Title: CELE_T23E7.2 (Aggrecan core protein), Caenorhabditis elegans [H2KZS2]

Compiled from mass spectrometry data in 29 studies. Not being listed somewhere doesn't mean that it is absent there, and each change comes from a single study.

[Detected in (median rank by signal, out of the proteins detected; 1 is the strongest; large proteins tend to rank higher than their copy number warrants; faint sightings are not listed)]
• whole body | rank 340 of 4700 (7 studies, 140 to 920)
• whole animal | rank 350 of 4700 (4 studies, 220 to 3800)
• whole body (Caenorhabditis elegans with Salmonella enterica) | rank 120 of 320 (1 study)
• whole organism | rank 460 of 4100 (6 studies, 190 to 980)
• L4 larva | rank 430 of 1700 (1 study)
• adult worm | rank 600 of 2100 (1 study)
• young adult | rank 940 of 3000 (4 studies, 250 to 3300)
• dauer larva | rank 1000 of 3100 (1 study)
• larva | rank 1200 of 3300 (1 study)
• whole worm | rank 770 of 1400 (1 study)

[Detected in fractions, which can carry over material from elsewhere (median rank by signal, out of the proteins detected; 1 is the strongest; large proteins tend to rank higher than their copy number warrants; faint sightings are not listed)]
• whole animal, insoluble fraction | rank 360 of 3900 (1 study)
• larva, soluble fraction | rank 180 of 790 (1 study)
• whole animal, polysomes | rank 460 of 2900 (1 study)
• whole-animal lysate, insoluble fraction | rank 650 of 2700 (1 study)

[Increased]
• UV-B (60 mJ/cm2, 6 h) vs mock treatment — whole L1 larvae of Caenorhabditis elegans (wild type N2) — 1.6× (n=5)
• UV-B (60 mJ/cm2, 6 h) vs mock treatment — whole L1 larvae of Caenorhabditis elegans lin-52(n771) mutants — 1.5× (n=5)
• day 5 vs day 1 of adulthood, wild type — whole adult C. elegans worms — 1.7× (n=4)
• daf-2(e1370) vs wild type, both at day 15 of adulthood — whole adult C. elegans worms — 2.1× (n=4)

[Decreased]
• added Sip1 vs no added chaperone — insoluble fraction of lysate from non-synchronized hsp-17 deletion Caenorhabditis elegans heated at 37 °C — 2.1× (n=4)
• rpn-6 RNAi vs empty vector RNAi — whole day 5 adult Caenorhabditis elegans worms — quantified only in Vector RNAi (n=3)